# LOC_Os12g37910 GDSL-like Lipase/Acylhydrolase family protein, expressed, Oryza sativa

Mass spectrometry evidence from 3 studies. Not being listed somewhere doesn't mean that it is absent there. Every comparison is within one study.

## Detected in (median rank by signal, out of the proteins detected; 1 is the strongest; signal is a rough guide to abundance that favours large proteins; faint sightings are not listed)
shoot	rank 1600 of 4300 (1 study)
shoot (Oryza sativa with Rhizoctonia solani)	rank 1700 of 4300 (1 study)
leaf (Oryza sativa with Magnaporthe oryzae)	rank 1500 of 2300 (1 study)
leaf	rank 2900 of 4500 (2 studies, 1900 to 4000)